Title: Proteins in a crude mitochondrial fraction from Arabidopsis thaliana mature pollen (rows 1–220 of 880)

Mature pollen was collected from Arabidopsis thaliana plants that constitutively express the IMTACT construct, which tags mitochondria so that they can later be captured by affinity purification. This page covers the crude mitochondrial fraction taken before that affinity step. It therefore contains mitochondria together with other pollen material that co-sediments with them.

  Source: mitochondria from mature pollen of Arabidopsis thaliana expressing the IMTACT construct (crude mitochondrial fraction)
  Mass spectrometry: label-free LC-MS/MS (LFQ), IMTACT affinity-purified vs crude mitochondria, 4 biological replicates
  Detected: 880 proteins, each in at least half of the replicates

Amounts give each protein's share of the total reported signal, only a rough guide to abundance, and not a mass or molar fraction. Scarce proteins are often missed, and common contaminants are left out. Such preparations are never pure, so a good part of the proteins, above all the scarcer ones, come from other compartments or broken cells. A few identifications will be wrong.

rank,gene,name,abundance (ppm),found in,known location
1,At5g08690/At5g08670/At5g08680,"ATP synthase subunit beta-2, mitochondrial",26000,4/4,mitochondrion
2,RPP2E,Large ribosomal subunit protein P2v,25000,4/4,
3,ATPA,"ATP synthase subunit alpha, mitochondrial",24000,4/4,mitochondrion
4,AAC1,"ADP,ATP carrier protein 1, mitochondrial",16000,4/4,mitochondrion
5,VDAC3,Mitochondrial outer membrane protein porin 3,14000,4/4,cell membrane and mitochondrion
6,At3g28830,mucin-like protein%2C putative (DUF1216),14000,4/4,
7,MPPbeta,"Probable mitochondrial-processing peptidase subunit beta, mitochondrial",14000,4/4,mitochondrion
8,At1g53240,"Malate dehydrogenase 1, mitochondrial",13000,4/4,mitochondrion
9,At2g21870,"Probable ATP synthase 24 kDa subunit, mitochondrial",12000,4/4,mitochondrion
10,ACT4/ACT12,Actin-4,10000,4/4,cytoplasm and cytoskeleton
11,At4g13230,Uncharacterized protein At4g13230,9100,4/4,
12,MPT3,"Mitochondrial phosphate carrier protein 3, mitochondrial",9100,4/4,mitochondrion
13,VDAC1,Mitochondrial outer membrane protein porin 1,8900,4/4,mitochondrion
14,At3g28790,transmembrane protein%2C putative (DUF1216),8700,4/4,
15,MS1,5-methyltetrahydropteroyltriglutamate--homocysteine methyltransferase 1,8400,4/4,cytoplasm and cytosol
16,ATPC,"ATP synthase subunit gamma, mitochondrial",8400,4/4,mitochondrion
17,PME48,Probable pectinesterase 48,8300,4/4,secreted and cell wall
18,ALDH2B7,"Aldehyde dehydrogenase family 2 member B7, mitochondrial",7900,4/4,mitochondrion
19,CYTC-1,Cytochrome c-1,7800,4/4,mitochondrion
20,AHA6,"ATPase 6, plasma membrane-type",7300,4/4,membrane
21,AAC2,"ADP,ATP carrier protein 2, mitochondrial",7200,4/4,mitochondrion
22,At3g14040,Pectin lyase-like superfamily protein,7000,4/4,
23,AT3G53750.2,actin 3,6800,4/4,
24,COX2,Cytochrome c oxidase subunit 2,6700,4/4,mitochondrion
25,HXK1,Hexokinase-1,6600,4/4,mitochondrion and nucleus
26,VHA-A,V-type proton ATPase catalytic subunit A,6400,4/4,vacuole
27,MPPalpha1,"Probable mitochondrial-processing peptidase subunit alpha-1, mitochondrial",5900,4/4,mitochondrion
28,ACO3,"Aconitate hydratase 3, mitochondrial",5800,4/4,mitochondrion and cytoplasm
29,FUM1,"Fumarate hydratase 1, mitochondrial",5600,4/4,mitochondrion
30,DTC,Mitochondrial dicarboxylate/tricarboxylate transporter DTC,5500,4/4,mitochondrion
31,AT1G07930,GTP binding Elongation factor Tu family protein,5500,4/4,
32,At5g13450,"ATP synthase subunit O, mitochondrial",5500,4/4,mitochondrion
33,At3g13390,SKU5 similar 11,5400,4/4,
34,POP2,"Gamma-aminobutyrate transaminase POP2, mitochondrial",5400,4/4,mitochondrion
35,RGP1,UDP-arabinopyranose mutase 1,5400,4/4,cytoplasm and cytosol
36,CIB22,NADH dehydrogenase [ubiquinone] 1 beta subcomplex subunit 9,5300,4/4,mitochondrion
37,ASP1,"Aspartate aminotransferase, mitochondrial",5200,4/4,mitochondrion
38,VDAC2,Mitochondrial outer membrane protein porin 2,5100,4/4,mitochondrion
39,QCR7-1,"Cytochrome b-c1 complex subunit 7-1, mitochondrial",5100,4/4,mitochondrion
40,PDH2,"Pyruvate dehydrogenase E1 component subunit beta-1, mitochondrial",4800,4/4,mitochondrion
41,AT4G21105,cytochrome-c oxidase/ electron carrier,4600,4/4,
42,At4g12130,"Putative transferase At4g12130, mitochondrial",4400,4/4,mitochondrion
43,VGDH2,Probable pectinesterase/pectinesterase inhibitor VGDH2,4300,4/4,secreted and cell wall
44,At3g52300,"ATP synthase subunit d, mitochondrial",4300,4/4,mitochondrion
45,At4g02580,"NADH dehydrogenase [ubiquinone] flavoprotein 2, mitochondrial",4300,4/4,mitochondrion
46,CSY4,"Citrate synthase 4, mitochondrial",4200,4/4,mitochondrion
47,CYC1-1,"Cytochrome c1 1, heme protein, mitochondrial",4200,4/4,mitochondrion
48,GDH2,Glutamate dehydrogenase 2,4200,4/4,mitochondrion
49,SDH1-1,"Succinate dehydrogenase [ubiquinone] flavoprotein subunit 1, mitochondrial",4100,4/4,mitochondrion
50,EIF4A1/TIF4A-3,Eukaryotic initiation factor 4A-1,4100,4/4,cytoplasm
51,PHB3,"Prohibitin-3, mitochondrial",4000,4/4,cell membrane and mitochondrion
52,NDPK3,"Nucleoside diphosphate kinase III, chloroplastic/mitochondrial",3900,4/4,plastid and chloroplast
53,CPN60,"Chaperonin CPN60, mitochondrial",3800,4/4,mitochondrion
54,At2g20420,"Succinate--CoA ligase [ADP-forming] subunit beta, mitochondrial",3800,4/4,mitochondrion
55,VHA-B3/VHA-B1,V-type proton ATPase subunit B3,3800,4/4,vacuole
56,At5g11770,"NADH dehydrogenase [ubiquinone] iron-sulfur protein 7, mitochondrial",3800,4/4,mitochondrion
57,NAD7,NADH dehydrogenase [ubiquinone] iron-sulfur protein 2,3800,4/4,mitochondrion
58,ATP4,ATP synthase protein MI25,3500,4/4,mitochondrion
59,SDH5,"Succinate dehydrogenase subunit 5, mitochondrial",3500,4/4,mitochondrion
60,GAMMACA2,"Gamma carbonic anhydrase 2, mitochondrial",3400,4/4,mitochondrion
61,At5g55070,"Dihydrolipoyllysine-residue succinyltransferase component of 2-oxoglutarate dehydrogenase complex 1, mitochondrial",3400,4/4,mitochondrion
62,YMF19,ATP synthase protein YMF19,3400,4/4,mitochondrion
63,METK3,S-adenosylmethionine synthase 3,3300,4/4,cytoplasm
64,At2g20360,"NADH dehydrogenase [ubiquinone] 1 alpha subcomplex subunit 9, mitochondrial",3300,4/4,mitochondrion
65,ACO2,"Aconitate hydratase 2, mitochondrial",3200,4/4,mitochondrion
66,GAPC1,"Glyceraldehyde-3-phosphate dehydrogenase GAPC1, cytosolic",3200,4/4,cytoplasm and nucleus
67,VHA-d1/VHA-d2,V-type proton ATPase subunit d1,3200,4/4,vacuole
68,At5g08530,"NADH dehydrogenase [ubiquinone] flavoprotein 1, mitochondrial",3200,4/4,mitochondrion
69,SDH6,"Succinate dehydrogenase subunit 6, mitochondrial",3100,4/4,mitochondrion
70,SDH2-1,"Succinate dehydrogenase [ubiquinone] iron-sulfur subunit 1, mitochondrial",3100,4/4,mitochondrion
71,EMB1467,"NADH dehydrogenase [ubiquinone] iron-sulfur protein 1, mitochondrial",3000,4/4,mitochondrion
72,At2g02510/At1g14450,NADH dehydrogenase [ubiquinone] 1 beta subcomplex subunit 3-A,3000,3/4,mitochondrion
73,AT1G55570.1,SKU5 similar 12,3000,4/4,
74,AT4G00860.1,monopolar spindle protein (DUF1138),3000,4/4,
75,TUFA,"Elongation factor Tu, mitochondrial",3000,4/4,mitochondrion
76,ALDH12A1,"Delta-1-pyrroline-5-carboxylate dehydrogenase 12A1, mitochondrial",3000,4/4,mitochondrion
77,PRXIIF,"Peroxiredoxin-2F, mitochondrial",3000,4/4,mitochondrion
78,AT3G55410,2-oxoglutarate dehydrogenase%2C E1 component,2900,4/4,
79,TMN9,Transmembrane 9 superfamily member 9,2900,4/4,endosome membrane and Golgi
80,ALDH5F1,"Succinate-semialdehyde dehydrogenase, mitochondrial",2800,4/4,mitochondrion
81,APX1,"L-ascorbate peroxidase 1, cytosolic",2800,4/4,cytoplasm
82,At5g52840,"Probable NADH dehydrogenase [ubiquinone] 1 alpha subcomplex subunit 5, mitochondrial",2800,4/4,mitochondrion
83,At2g27730,"Uncharacterized protein At2g27730, mitochondrial",2700,4/4,mitochondrion
84,At3g28820,mediator of RNA polymerase II transcription subunit-like protein%2C putative (DUF1216),2700,4/4,
85,GLP8,Germin-like protein subfamily 2 member 3,2700,4/4,secreted and extracellular space
86,PME5,Pectinesterase 5,2700,4/4,cell membrane and secreted
87,TUBB4,Tubulin beta-4 chain,2700,4/4,cytoplasm and cytoskeleton
88,CLPP2,"ATP-dependent Clp protease proteolytic subunit 2, mitochondrial",2700,4/4,mitochondrion
89,UXS4,UDP-glucuronic acid decarboxylase 4,2600,4/4,Golgi
90,At3g28780,transmembrane protein%2C putative (DUF1216),2600,4/4,
91,PED1,"3-ketoacyl-CoA thiolase 2, peroxisomal",2600,4/4,peroxisome and glyoxysome
92,IAR4,"Pyruvate dehydrogenase E1 component subunit alpha-2, mitochondrial",2600,4/4,mitochondrion
93,RABA2C,Ras-related protein RABA2c,2600,4/4,endosome membrane and Golgi
94,At3g28840,DUF1216 domain-containing protein,2500,4/4,
95,RABD2B/RABD2C,Ras-related protein RABD2b,2500,4/4,Golgi
96,RPS6B,Small ribosomal subunit protein eS6y,2500,3/4,
97,UGD3,UDP-glucose 6-dehydrogenase 3,2500,4/4,
98,At5g10730,NAD(P)-binding Rossmann-fold superfamily protein,2500,4/4,
99,AT5G62700.1,tubulin beta chain 3,2500,4/4,
100,PHB2,"Prohibitin-2, mitochondrial",2400,4/4,mitochondrion
101,RPS4B/RPS4A/RPS4D,Small ribosomal subunit protein eS4y,2400,4/4,cytoplasm
102,OEP162,"Outer envelope pore protein 16-2, chloroplastic",2400,4/4,plastid and chloroplast
103,IDH5,"Isocitrate dehydrogenase [NAD] catalytic subunit 5, mitochondrial",2300,4/4,mitochondrion
104,At1g29140,Pollen Ole e 1 allergen and extensin family protein,2300,4/4,
105,At1g79010,"NADH dehydrogenase [ubiquinone] iron-sulfur protein 8-A, mitochondrial",2300,4/4,mitochondrion
106,PUMP1,Mitochondrial uncoupling protein 1,2300,4/4,mitochondrion
107,TUBA6,Tubulin alpha-6 chain,2300,4/4,cytoplasm and cytoskeleton
108,SAHH2,Adenosylhomocysteinase 2,2300,4/4,
109,At5g53650,ABC transporter A family protein,2300,3/4,
110,FRO1,"NADH dehydrogenase [ubiquinone] iron-sulfur protein 4, mitochondrial",2300,4/4,mitochondrion
111,GAMMACA3,"Gamma carbonic anhydrase 3, mitochondrial",2200,4/4,mitochondrion
112,RPS13B/RPS13A,Small ribosomal subunit protein uS15y,2200,4/4,
113,LPD1,"Dihydrolipoyl dehydrogenase 1, mitochondrial",2200,4/4,mitochondrion
114,HSP70-10,"Heat shock 70 kDa protein 10, mitochondrial",2200,4/4,mitochondrion
115,VHA-E2,V-type proton ATPase subunit E2,2200,4/4,vacuole
116,MDAR5,"Monodehydroascorbate reductase, chloroplastic/mitochondrial",2200,4/4,plastid and chloroplast
117,At2g33220,NADH dehydrogenase [ubiquinone] 1 alpha subcomplex subunit 13-B,2200,4/4,mitochondrion
118,At5g61720,DUF1216 domain-containing protein,2100,4/4,
119,SHM2,"Serine hydroxymethyltransferase 2, mitochondrial",2100,4/4,mitochondrion
120,SDP6,"Glycerol-3-phosphate dehydrogenase SDP6, mitochondrial",2100,4/4,mitochondrion
121,RPS16C/RPS16B,Small ribosomal subunit protein uS9x,2100,4/4,cytoplasm
122,NDB2,"External alternative NAD(P)H-ubiquinone oxidoreductase B2, mitochondrial",2100,4/4,mitochondrion and peroxisome
123,LTA3,"Dihydrolipoyllysine-residue acetyltransferase component 1 of pyruvate dehydrogenase complex, mitochondrial",2000,4/4,mitochondrion
124,RPS18A,Small ribosomal subunit protein uS13z/uS13y/uS13x,2000,4/4,cytoplasm
125,AVP1,Pyrophosphate-energized vacuolar membrane proton pump 1,2000,4/4,vacuole and endosome membrane
126,LHCB1.3,"Chlorophyll a-b binding protein 1, chloroplastic",2000,4/4,plastid and chloroplast
127,At5g19580,glyoxal oxidase-related protein,2000,4/4,
128,PHB4,"Prohibitin-4, mitochondrial",2000,4/4,mitochondrion
129,GLOX1,Aldehyde oxidase GLOX1,2000,4/4,secreted
130,ADK1,Adenylate kinase 4,2000,4/4,cytoplasm
131,At5g47030,"ATP synthase subunit delta', mitochondrial",2000,4/4,mitochondrion
132,UGP2,UTP--glucose-1-phosphate uridylyltransferase 2,2000,4/4,cytoplasm
133,At4g27585,SPFH/Band 7/PHB domain-containing membrane-associated protein family,2000,4/4,
134,AT3G07480.1,2Fe-2S ferredoxin-like superfamily protein,2000,4/4,
135,FBA8,"Fructose-bisphosphate aldolase 8, cytosolic",2000,4/4,cytoplasm and cytosol
136,GSTF8,"Glutathione S-transferase F8, chloroplastic",2000,4/4,plastid and chloroplast
137,AT5G08060.1,furry,1900,4/4,
138,CSY2,"Citrate synthase 2, peroxisomal",1900,4/4,peroxisome
139,CNX1,Calnexin homolog 1,1900,4/4,endoplasmic reticulum
140,At1g63060,ribosome biogenesis NEP1-like protein,1800,3/4,
141,HSP70-1,Heat shock 70 kDa protein 1,1800,4/4,cytoplasm and cytosol
142,RABA2B,Ras-related protein RABA2b,1800,3/4,endosome membrane and Golgi
143,IDH1,"Isocitrate dehydrogenase [NAD] regulatory subunit 1, mitochondrial",1800,4/4,mitochondrion
144,AT1G67350,NADH-ubiquinone oxidoreductase,1800,4/4,
145,At1g32780,Alcohol dehydrogenase-like 3,1800,4/4,cytoplasm
146,At3g15280,(thale cress) hypothetical protein,1800,3/4,
147,CPN10,"10 kDa chaperonin, mitochondrial",1800,4/4,mitochondrion
148,ASP3,"Aspartate aminotransferase 3, chloroplastic",1800,4/4,plastid and chloroplast
149,EXL4,GDSL esterase/lipase EXL4,1800,3/4,secreted and extracellular space
150,ARF1,ADP-ribosylation factor 1,1800,4/4,Golgi and endosome
151,RPS3A/RPS3B,Small ribosomal subunit protein uS3z,1700,4/4,
152,NDK4,"Nucleoside diphosphate kinase IV, chloroplastic/mitochondrial",1700,3/4,plastid and chloroplast
153,MPPalpha2,"Probable mitochondrial-processing peptidase subunit alpha-2, chloroplastic/mitochondrial",1700,4/4,plastid and chloroplast
154,At4g10440,Probable methyltransferase PMT17,1700,4/4,endoplasmic reticulum
155,At3g03100,Probable NADH dehydrogenase [ubiquinone] 1 alpha subcomplex subunit 12,1700,4/4,mitochondrion
156,At4g14360,Probable methyltransferase PMT3,1700,4/4,Golgi
157,UCR1-1/UCR1-2,"Cytochrome b-c1 complex subunit Rieske-1, mitochondrial",1600,4/4,mitochondrion
158,At5g47890,NADH dehydrogenase [ubiquinone] 1 alpha subcomplex subunit 2,1600,2/4,mitochondrion
159,At4g30010,ATP-dependent RNA helicase,1600,4/4,
160,GDPDL7,Glycerophosphodiester phosphodiesterase GDPDL7,1600,4/4,
161,AT3G28810,mediator of RNA polymerase II transcription subunit-like protein%2C putative (DUF1216),1600,4/4,
162,CAM6/CAM7,Calmodulin-6,1600,4/4,
163,APX3,L-ascorbate peroxidase 3,1600,4/4,peroxisome and glyoxysome membrane
164,At3g62400,Cytochrome c oxidase subunit 5C-2,1500,2/4,mitochondrion
165,BIP2,Heat shock 70 kDa protein BIP2,1500,4/4,endoplasmic reticulum and nucleus
166,VHA-a3,V-type proton ATPase subunit a3,1500,4/4,vacuole
167,COX5B-1,"Cytochrome c oxidase subunit 5b-1, mitochondrial",1500,3/4,mitochondrion
168,CAT1,Catalase-1,1500,4/4,cytoplasm
169,SDH4,"Succinate dehydrogenase subunit 4, mitochondrial",1500,3/4,mitochondrion
170,At3g12260,NADH dehydrogenase [ubiquinone] 1 alpha subcomplex subunit 6,1500,4/4,mitochondrion
171,RPL27C,Large ribosomal subunit protein eL27x,1500,4/4,
172,ARP1,Large ribosomal subunit protein uL3z,1500,4/4,cytoplasm
173,ENO2,Bifunctional enolase 2/transcriptional activator,1500,4/4,cytoplasm and cytosol
174,CTIMC,"Triosephosphate isomerase, cytosolic",1500,4/4,cytoplasm and mitochondrion
175,At3g13930,"Dihydrolipoyllysine-residue acetyltransferase component 2 of pyruvate dehydrogenase complex, mitochondrial",1500,4/4,mitochondrion
176,LACS6,"Long chain acyl-CoA synthetase 6, peroxisomal",1400,4/4,peroxisome and glyoxysome membrane
177,COX6A,"Cytochrome c oxidase subunit 6a, mitochondrial",1400,3/4,mitochondrion
178,At4g34450,Coatomer subunit gamma,1400,4/4,cytoplasm and Golgi
179,At5g65750,2-oxoglutarate dehydrogenase%2C E1 component,1400,4/4,
180,RPS8A,Small ribosomal subunit protein eS8z,1400,4/4,
181,ACA11,"Putative calcium-transporting ATPase 11, plasma membrane-type",1400,4/4,membrane
182,COX6B-1,Cytochrome c oxidase subunit 6b-1,1400,3/4,mitochondrion
183,GPX6,"Probable phospholipid hydroperoxide glutathione peroxidase 6, mitochondrial",1400,4/4,mitochondrion
184,RPL18C,Large ribosomal subunit protein eL18x,1400,4/4,
185,RPL9B,Large ribosomal subunit protein uL6z/uL6y,1400,4/4,
186,APXS,"L-ascorbate peroxidase S, chloroplastic/mitochondrial",1300,4/4,mitochondrion and plastid
187,At5g08300,"Succinate--CoA ligase [ADP-forming] subunit alpha-1, mitochondrial",1300,4/4,mitochondrion
188,AT1G70770.2,transmembrane protein (Protein of unknown function DUF2359%2C transmembrane),1300,4/4,
189,RPP0B,Large ribosomal subunit protein uL10y,1300,4/4,
190,CRT2,Calreticulin-2,1300,4/4,endoplasmic reticulum
191,CGR2,Probable pectin methylesterase CGR2,1300,4/4,Golgi
192,NAD9,NADH dehydrogenase [ubiquinone] iron-sulfur protein 3,1300,4/4,mitochondrion
193,RPS9B,Small ribosomal subunit protein uS4z,1300,4/4,
194,MSD1,"Superoxide dismutase [Mn] 1, mitochondrial",1300,4/4,mitochondrion
195,MS2,5-methyltetrahydropteroyltriglutamate--homocysteine methyltransferase 2,1300,4/4,cytoplasm and cytosol
196,MPC4,Mitochondrial pyruvate carrier 4,1300,3/4,mitochondrion
197,CSY5,"Citrate synthase 5, mitochondrial",1300,4/4,mitochondrion
198,At5g09550,Guanosine nucleotide diphosphate dissociation inhibitor At5g09550,1300,4/4,
199,At3g15090,GroES-like zinc-binding alcohol dehydrogenase family protein,1300,4/4,
200,STR1,"Thiosulfate/3-mercaptopyruvate sulfurtransferase 1, mitochondrial",1200,4/4,mitochondrion
201,AT4G24640.1,Plant invertase/pectin methylesterase inhibitor superfamily protein,1200,4/4,
202,ACX1,Peroxisomal acyl-coenzyme A oxidase 1,1200,4/4,peroxisome
203,AT4G28000,P-loop containing nucleoside triphosphate hydrolases superfamily protein,1200,4/4,
204,LPD2,"Dihydrolipoyl dehydrogenase 2, mitochondrial",1200,4/4,mitochondrion
205,BGAL13,Beta-galactosidase 13,1200,4/4,secreted and extracellular space
206,RBG8,Glycine-rich RNA-binding protein 8,1200,4/4,cytoplasm and nucleus
207,RHM2,"Trifunctional UDP-glucose 4,6-dehydratase/UDP-4-keto-6-deoxy-D-glucose 3,5-epimerase/UDP-4-keto-L-rhamnose-reductase RHM2",1200,4/4,
208,GDCST,"Aminomethyltransferase, mitochondrial",1200,4/4,mitochondrion
209,SHM1,"Serine hydroxymethyltransferase 1, mitochondrial",1200,4/4,mitochondrion and cytoplasm
210,LACS5,Long chain acyl-CoA synthetase 5,1200,4/4,
211,VHA-D,V-type proton ATPase subunit D,1200,4/4,vacuole
212,At1g23190,"Probable phosphoglucomutase, cytoplasmic 1",1200,4/4,cytoplasm
213,PME49,Probable pectinesterase 49,1200,4/4,secreted and cell wall
214,At1g49140,NADH dehydrogenase [ubiquinone] 1 beta subcomplex subunit 10-A,1200,3/4,mitochondrion
215,PCK2,Phosphoenolpyruvate carboxykinase (ATP) 2,1200,4/4,cytoplasm
216,GAD5,Glutamate decarboxylase 5,1200,4/4,
217,At3g51070,Probable methyltransferase PMT27,1200,4/4,endoplasmic reticulum
218,GRF12,14-3-3-like protein GF14 iota,1200,4/4,nucleus and cytoplasm
219,PEX11E,Peroxisomal membrane protein 11E,1100,3/4,peroxisome
220,COX5B-2,"Cytochrome c oxidase subunit 5b-2, mitochondrial",1100,4/4,mitochondrion

Mitochondrial respiratory and transport proteins lead the list, including ATP synthase alpha and beta subunits, the ADP/ATP carrier AAC1 and the VDAC porins. Pollen-specific and non-mitochondrial proteins also rank high, such as pectinesterases (PME48, VGDH2), a pectin lyase-like protein, the plasma membrane proton pump AHA6 and actin. This reflects the crude nature of the fraction and the pollen cell-wall and tube-growth machinery.